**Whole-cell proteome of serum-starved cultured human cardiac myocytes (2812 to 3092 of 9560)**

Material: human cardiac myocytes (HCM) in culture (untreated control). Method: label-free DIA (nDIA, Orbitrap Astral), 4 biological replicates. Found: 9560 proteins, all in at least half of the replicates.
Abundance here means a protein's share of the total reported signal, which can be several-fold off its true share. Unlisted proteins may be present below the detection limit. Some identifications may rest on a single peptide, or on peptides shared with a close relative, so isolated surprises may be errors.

BET1 homolog (BET1): 40 ppm; Striatin (STRN): 40 ppm; Sorting nexin-12 (SNX12): 40 ppm; GSK3B-interacting protein (GSKIP): 40 ppm; GDH/6PGL endoplasmic bifunctional protein (H6PD): 40 ppm; Sperm-associated antigen 7 (SPAG7): 40 ppm; 3-ketodihydrosphingosine reductase (KDSR): 40 ppm; Collagen triple helix repeat-containing protein 1 (CTHRC1): 40 ppm; Protein XRP2 (RP2): 40 ppm; Deoxynucleotidyltransferase terminal-interacting protein 2 (DNTTIP2): 40 ppm; Nucleoporin Nup37 (NUP37): 40 ppm; DNA-directed RNA polymerase I subunit RPA49 (POLR1E): 40 ppm; Endoplasmic reticulum metallopeptidase 1 (ERMP1): 40 ppm; Guanylate-binding protein 1 (GBP1): 40 ppm; Interleukin-1 receptor-associated kinase 4 (IRAK4): 40 ppm; Isocitrate dehydrogenase [NAD] subunit gamma, mitochondrial (IDH3G): 40 ppm; Multidrug resistance-associated protein 1 (ABCC1): 40 ppm.
Large ribosomal subunit protein bL33m (MRPL33): 40 ppm; Trafficking protein particle complex subunit 5 (TRAPPC5): 40 ppm; Protein transport protein Sec24B (SEC24B): 40 ppm; Transmembrane emp24 domain-containing protein 3 (TMED3): 40 ppm; Dihydrofolate reductase 2, mitochondrial (DHFR2): 40 ppm; Opioid growth factor receptor (OGFR): 40 ppm; Ubiquitin carboxyl-terminal hydrolase 8 (USP8): 40 ppm; Large ribosomal subunit protein uL29m (MRPL47): 40 ppm; Short coiled-coil protein (SCOC): 40 ppm; Gamma-aminobutyric acid receptor-associated protein-like 2 (GABARAPL2): 40 ppm; EARP and GARP complex-interacting protein 1 (EIPR1): 40 ppm; Translational activator of cytochrome c oxidase 1 (TACO1): 40 ppm; PHD finger protein 6 (PHF6): 40 ppm; Zinc finger CCCH domain-containing protein 14 (ZC3H14): 40 ppm; SHC-transforming protein 1 (SHC1): 40 ppm; Intraflagellar transport protein 25 homolog (IFT25): 40 ppm; Histamine N-methyltransferase (HNMT): 40 ppm.
Bisphosphoglycerate mutase (BPGM): 40 ppm; Cytochrome P450 1B1 (CYP1B1): 40 ppm; MICOS complex subunit MIC27 (APOOL): 39 ppm; Vesicle transport protein USE1 (USE1): 39 ppm; Ras-related protein Rap-2a (RAP2A): 39 ppm; Methyltransferase-like 26 (METTL26): 39 ppm; DNA-directed RNA polymerase II subunit RPB11-b1 (POLR2J2): 39 ppm; UAP56-interacting factor (FYTTD1): 39 ppm; Hydroxyacylglutathione hydrolase, mitochondrial (HAGH): 39 ppm; Voltage-dependent calcium channel subunit alpha-2/delta-2 (CACNA2D2): 39 ppm; Charged multivesicular body protein 5 (CHMP5): 39 ppm; Neuropilin-1 (NRP1): 39 ppm; Probable cysteine--tRNA ligase, mitochondrial (CARS2): 39 ppm; CD276 antigen (CD276): 39 ppm; Dedicator of cytokinesis protein 1 (DOCK1): 39 ppm; E3 ubiquitin-protein ligase MARCHF5 (MARCHF5): 39 ppm; Intersectin-1 (ITSN1): 39 ppm.
[Pyruvate dehydrogenase (acetyl-transferring)] kinase isozyme 1, mitochondrial (PDK1): 39 ppm; Disintegrin and metalloproteinase domain-containing protein 10 (ADAM10): 39 ppm; Aldehyde dehydrogenase family 16 member A1 (ALDH16A1): 39 ppm; Calponin-1 (CNN1): 39 ppm; N-myc-interactor (NMI): 39 ppm; Unconventional myosin-XVIIIa (MYO18A): 39 ppm; DNA-directed RNA polymerase II subunit RPB1 (POLR2A): 39 ppm; Polypeptide N-acetylgalactosaminyltransferase 1 (GALNT1): 39 ppm; Activating signal cointegrator 1 complex subunit 3 (ASCC3): 39 ppm; Glutathione S-transferase Mu 2 (GSTM2): 39 ppm; THO complex subunit 6 (THOC6): 39 ppm; Patatin-like phospholipase domain-containing protein 6 (PNPLA6): 39 ppm; Protein C10 (C12orf57): 39 ppm; C-type mannose receptor 2 (MRC2): 39 ppm; PDZ and LIM domain protein 2 (PDLIM2): 39 ppm; Integral membrane protein 2C (ITM2C): 39 ppm; NF-kappa-B-repressing factor (NKRF): 39 ppm.
Endoribonuclease LACTB2 (LACTB2): 39 ppm; Striatin-3 (STRN3): 39 ppm; Nuclear transcription factor Y subunit gamma (NFYC): 39 ppm; Glutaryl-CoA dehydrogenase, mitochondrial (GCDH): 39 ppm; Protein pelota homolog (PELO): 39 ppm; Active regulator of SIRT1 (RPS19BP1): 39 ppm; E3 ubiquitin-protein ligase RBX1 (RBX1): 39 ppm; Tumor protein p53-inducible protein 11 (TP53I11): 39 ppm; Interferon-induced transmembrane protein 2 (IFITM2): 39 ppm; Endoplasmic reticulum-Golgi intermediate compartment protein 3 (ERGIC3): 39 ppm; Recombining binding protein suppressor of hairless (RBPJ): 39 ppm; Cleavage stimulation factor subunit 1 (CSTF1): 39 ppm; NADH dehydrogenase [ubiquinone] iron-sulfur protein 4, mitochondrial (NDUFS4): 39 ppm; Tensin-1 (TNS1): 39 ppm; Putative monooxygenase p33MONOX (KIAA1191): 39 ppm; Protein transport protein Sec24A (SEC24A): 39 ppm; Thymidylate synthase (TYMS): 39 ppm.
Lysophosphatidylcholine acyltransferase 1 (LPCAT1): 39 ppm; WD repeat-containing protein 18 (WDR18): 39 ppm; Guanine nucleotide-binding protein subunit alpha-13 (GNA13): 39 ppm; Mitochondrial import inner membrane translocase subunit Tim21 (TIMM21): 39 ppm; Small ribosomal subunit protein mS31 (MRPS31): 39 ppm; Cullin-5 (CUL5): 38 ppm; Protein THEM6 (THEM6): 38 ppm; Zinc finger Ran-binding domain-containing protein 2 (ZRANB2): 38 ppm; Sphingosine-1-phosphate lyase 1 (SGPL1): 38 ppm; Large subunit GTPase 1 homolog (LSG1): 38 ppm; Tetratricopeptide repeat protein 9C (TTC9C): 38 ppm; Alpha-globin transcription factor CP2 (TFCP2): 38 ppm; Disco-interacting protein 2 homolog B (DIP2B): 38 ppm; Leucine-rich repeat flightless-interacting protein 2 (LRRFIP2): 38 ppm; TBC1 domain family member 5 (TBC1D5): 38 ppm; Periostin (POSTN): 38 ppm; SOSS complex subunit B2 (NABP1): 38 ppm.
Active breakpoint cluster region-related protein (ABR): 38 ppm; La-related protein 4B (LARP4B): 38 ppm; Zinc transporter SLC39A7 (SLC39A7): 38 ppm; Peptidyl-prolyl cis-trans isomerase G (PPIG): 38 ppm; ADP-ribosylation factor GTPase-activating protein 1 (ARFGAP1): 38 ppm; Nuclear factor NF-kappa-B p100 subunit (NFKB2): 38 ppm; AP-1 complex subunit sigma-1A (AP1S1): 38 ppm; Thioredoxin domain-containing protein 9 (TXNDC9): 38 ppm; 2'-5'-oligoadenylate synthase 3 (OAS3): 38 ppm; Rho guanine nucleotide exchange factor 7 (ARHGEF7): 38 ppm; Ribosomal RNA processing protein 1 homolog A (RRP1): 38 ppm; Large ribosomal subunit protein uL2m (MRPL2): 38 ppm; COMM domain-containing protein 1 (COMMD1): 38 ppm; Syndecan-4 (SDC4): 38 ppm; Protein CMSS1 (CMSS1): 38 ppm; Endoglin (ENG): 38 ppm; Vacuolar protein sorting-associated protein 28 homolog (VPS28): 38 ppm.
E3 ubiquitin-protein ligase HECTD1 (HECTD1): 38 ppm; Endoplasmic reticulum aminopeptidase 2 (ERAP2): 38 ppm; Testis-expressed protein 264 (TEX264): 38 ppm; Sugar phosphate exchanger 3 (SLC37A3): 38 ppm; CCAAT/enhancer-binding protein zeta (CEBPZ): 38 ppm; Fatty acyl-CoA reductase 1 (FAR1): 38 ppm; Discoidin domain-containing receptor 2 (DDR2): 38 ppm; Mitofusin-2 (MFN2): 38 ppm; Regulator of nonsense transcripts 2 (UPF2): 38 ppm; N-alpha-acetyltransferase 20 (NAA20): 38 ppm; Large ribosomal subunit protein bL34m (MRPL34): 38 ppm; Caspase-6 (CASP6): 38 ppm; Chromosome alignment-maintaining phosphoprotein 1 (CHAMP1): 38 ppm; Myosin-1 (MYH1): 38 ppm; Uridine-cytidine kinase 2 (UCK2): 38 ppm; Nucleoporin NUP35 (NUP35): 38 ppm; E3 ubiquitin-protein ligase synoviolin (SYVN1): 38 ppm.
FK506-binding protein 15 (FKBP15): 38 ppm; Protein phosphatase inhibitor 2 family member B (PPP1R2B): 38 ppm; Uroporphyrinogen-III synthase (Mgu): 38 ppm; Protein SCO1 homolog, mitochondrial (SCO1): 38 ppm; Golgi to ER traffic protein 4 homolog (GET4): 38 ppm; Pre-mRNA-splicing factor CWC22 homolog (CWC22): 38 ppm; Large ribosomal subunit protein uL15m (MRPL15): 38 ppm; DCC-interacting protein 13-beta (APPL2): 38 ppm; Large ribosomal subunit protein mL62 (MRPL58): 38 ppm; Phosphatidylinositol-3,5-bisphosphate 3-phosphatase MTMR6 (MTMR6): 38 ppm; Nuclear pore complex protein Nup50 (NUP50): 38 ppm; Exocyst complex component 1 (EXOC1): 38 ppm; [F-actin]-monooxygenase MICAL2 (MICAL2): 38 ppm; Negative elongation factor C/D (NELFCD): 38 ppm; Lipoamide acyltransferase component of branched-chain alpha-keto acid dehydrogenase complex, mitochondrial (DBT): 37 ppm; Epsin-3 (EPN3): 37 ppm; Transmembrane protein 119 (TMEM119): 37 ppm.
DnaJ homolog subfamily C member 2 (DNAJC2): 37 ppm; Coiled-coil domain-containing protein 134 (CCDC134): 37 ppm; NADH-cytochrome b5 reductase 2 (CYB5R2): 37 ppm; Focadhesin (FOCAD): 37 ppm; Peptidyl-prolyl cis-trans isomerase FKBP8 (FKBP8): 37 ppm; CUB domain-containing protein 1 (CDCP1): 37 ppm; tRNA N6-adenosine threonylcarbamoyltransferase (OSGEP): 37 ppm; ATP-dependent Clp protease proteolytic subunit, mitochondrial (CLPP): 37 ppm; 5'(3')-deoxyribonucleotidase, cytosolic type (NT5C): 37 ppm; Endonuclease G, mitochondrial (ENDOG): 37 ppm; Matrix Gla protein (MGP): 37 ppm; Integral membrane protein 2B (ITM2B): 37 ppm; Coiled-coil domain-containing protein 25 (CCDC25): 37 ppm; Replication factor C subunit 5 (RFC5): 37 ppm; Small ribosomal subunit protein uS17m (MRPS17): 37 ppm; Beta-glucuronidase (GUSB): 37 ppm; Serine/threonine-protein kinase TBK1 (TBK1): 37 ppm.
ATP-dependent DNA/RNA helicase DHX36 (DHX36): 37 ppm; Gem-associated protein 5 (GEMIN5): 37 ppm; BRISC and BRCA1-A complex member 2 (BABAM2): 37 ppm; N-acetylgalactosamine kinase (GALK2): 37 ppm; Dedicator of cytokinesis protein 5 (DOCK5): 37 ppm; Transcriptional repressor p66-beta (GATAD2B): 37 ppm; SAFB-like transcription modulator (SLTM): 37 ppm; WD repeat-containing protein 5 (WDR5): 37 ppm; Protein CIP2A (CIP2A): 37 ppm; Transport and Golgi organization protein 1 homolog (MIA3): 37 ppm; Methylcrotonoyl-CoA carboxylase beta chain, mitochondrial (MCCC2): 37 ppm; ATP-dependent zinc metalloprotease YME1L1 (YME1L1): 37 ppm; CD151 antigen (CD151): 37 ppm; Ribosome-recycling factor, mitochondrial (MRRF): 37 ppm; Unconventional myosin-Id (MYO1D): 37 ppm; tRNA (cytidine(32)/guanosine(34)-2'-O)-methyltransferase (FTSJ1): 37 ppm; Golgin subfamily A member 3 (GOLGA3): 37 ppm.
E3 ubiquitin-protein ligase TRIM21 (TRIM21): 37 ppm; Dolichol-phosphate mannosyltransferase subunit 3 (DPM3): 37 ppm; Sulfotransferase 1A1 (SULT1A1): 37 ppm; Rho GTPase-activating protein 35 (ARHGAP35): 37 ppm; Oxidation resistance protein 1 (OXR1): 37 ppm; CCN family member 1 (CCN1): 37 ppm; Alpha-mannosidase 2 (MAN2A1): 37 ppm; Interferon-induced 35 kDa protein (IFI35): 37 ppm; pre-mRNA 3' end processing protein WDR33 (WDR33): 37 ppm; Ribosomal biogenesis protein LAS1L (LAS1L): 37 ppm; Solute carrier family 12 member 4 (SLC12A4): 37 ppm; RNA-binding motif, single-stranded-interacting protein 2 (RBMS2): 37 ppm; Acylphosphatase-1 (ACYP1): 37 ppm; Pre-mRNA-splicing factor 38B (PRPF38B): 37 ppm; Transmembrane protein 245 (TMEM245): 37 ppm; Pre-mRNA-splicing factor SPF27 (BCAS2): 37 ppm; Alpha-endosulfine (ENSA): 37 ppm.
EKC/KEOPS complex subunit TP53RK (TP53RK): 37 ppm; Pre-rRNA-processing protein TSR1 homolog (TSR1): 37 ppm; V-type proton ATPase subunit S1 (ATP6AP1): 37 ppm; Exosome complex component MTR3 (EXOSC6): 36 ppm; Creatine kinase B-type (CKB): 36 ppm; Gamma-tubulin complex component 2 (TUBGCP2): 36 ppm; Exosome complex component RRP45 (EXOSC9): 36 ppm; Quinone oxidoreductase-like protein 1 (CRYZL1): 36 ppm; Ankyrin-2 (ANK2): 36 ppm; Man(5)GlcNAc(2)-PP-dolichol translocation protein RFT1 (RFT1): 36 ppm; Ribonucleases P/MRP protein subunit POP1 (POP1): 36 ppm; Polycomb protein EED (EED): 36 ppm; NADH dehydrogenase [ubiquinone] 1 beta subcomplex subunit 6 (NDUFB6): 36 ppm; Glucosamine-6-phosphate deaminase 2 (GNPDA2): 36 ppm; DNA polymerase delta catalytic subunit (POLD1): 36 ppm; Cytochrome b-c1 complex subunit Rieske, mitochondrial (UQCRFS1): 36 ppm; Cyclin-A2 (CCNA2): 36 ppm.
Histone-lysine N-methyltransferase SETD7 (SETD7): 36 ppm; Phosducin-like protein 3 (PDCL3): 36 ppm; Thymocyte nuclear protein 1 (THYN1): 36 ppm; V-type proton ATPase subunit D (ATP6V1D): 36 ppm; Vasorin (VASN): 36 ppm; Ethanolamine-phosphate cytidylyltransferase (PCYT2): 36 ppm; Probable E3 ubiquitin-protein ligase HECTD4 (HECTD4): 36 ppm; Autophagy-related protein 16-1 (ATG16L1): 36 ppm; Inner nuclear membrane protein Man1 (LEMD3): 36 ppm; Sister chromatid cohesion protein PDS5 homolog B (PDS5B): 36 ppm; Poly(A) polymerase alpha (PAPOLA): 36 ppm; Deaminated glutathione amidase (NIT1): 36 ppm; Vesicle transport protein SFT2C (SFT2D3): 36 ppm; Striatin-4 (STRN4): 36 ppm; Condensin complex subunit 2 (NCAPH): 36 ppm; Serpin B7 (SERPINB7): 36 ppm; Metal cation symporter ZIP14 (SLC39A14): 36 ppm.
Serine/threonine-protein kinase 10 (STK10): 36 ppm; Ufm1-specific protease 2 (UFSP2): 36 ppm; Protein sel-1 homolog 1 (SEL1L): 36 ppm; Serine/threonine-protein phosphatase 6 catalytic subunit (PPP6C): 36 ppm; Sister chromatid cohesion protein PDS5 homolog A (PDS5A): 36 ppm; Echinoderm microtubule-associated protein-like 2 (EML2): 36 ppm; DNA damage-binding protein 2 (DDB2): 36 ppm; Armadillo repeat-containing X-linked protein 1 (ARMCX1): 36 ppm; Stromal cell-derived factor 2-like protein 1 (SDF2L1): 36 ppm; Probable ATP-dependent RNA helicase DDX41 (DDX41): 36 ppm; Monoglyceride lipase (MGLL): 36 ppm; Heterogeneous nuclear ribonucleoprotein L-like (HNRNPLL): 36 ppm; Cell growth-regulating nucleolar protein (LYAR): 36 ppm; Vacuolar protein sorting-associated protein 11 homolog (VPS11): 36 ppm; Polypyrimidine tract-binding protein 3 (PTBP3): 36 ppm; DNA-directed RNA polymerase II subunit RPB3 (POLR2C): 36 ppm; Rho GDP-dissociation inhibitor 2 (ARHGDIB): 36 ppm.
Charged multivesicular body protein 2a (CHMP2A): 36 ppm; Pyruvate dehydrogenase phosphatase regulatory subunit, mitochondrial (PDPR): 36 ppm; ER membrane protein complex subunit 8 (EMC8): 36 ppm; Guanine nucleotide exchange factor VAV2 (VAV2): 36 ppm; Nucleoporin SEH1 (SEH1L): 36 ppm; Lipopolysaccharide-responsive and beige-like anchor protein (LRBA): 35 ppm; N-sulphoglucosamine sulphohydrolase (SGSH): 35 ppm; Lipase maturation factor 2 (LMF2): 35 ppm; von Willebrand factor A domain-containing protein 8 (VWA8): 35 ppm; Protein lin-7 homolog C (LIN7C): 35 ppm; Copper-transporting ATPase 1 (ATP7A): 35 ppm; rRNA methyltransferase 3, mitochondrial (MRM3): 35 ppm; Chromatin accessibility complex protein 1 (CHRAC1): 35 ppm; Transient receptor potential cation channel subfamily M member 2 (TRPM2): 35 ppm, seen in 3 of 4; RAF proto-oncogene serine/threonine-protein kinase (RAF1): 35 ppm; N(6)-adenosine-methyltransferase catalytic subunit METTL3 (METTL3): 35 ppm; MAP kinase-activated protein kinase 2 (MAPKAPK2): 35 ppm.
Survival of motor neuron-related-splicing factor 30 (SMNDC1): 35 ppm; ADP-ribosylation factor GTPase-activating protein 3 (ARFGAP3): 35 ppm; Importin subunit alpha-6 (KPNA5): 35 ppm; TBC1 domain family member 23 (TBC1D23): 35 ppm; Vacuolar protein sorting-associated protein 33A (VPS33A): 35 ppm; Chitinase domain-containing protein 1 (CHID1): 35 ppm; Target of Myb1 membrane trafficking protein (TOM1): 35 ppm; Endoplasmic reticulum lectin 1 (ERLEC1): 35 ppm; THUMP domain-containing protein 1 (THUMPD1): 35 ppm.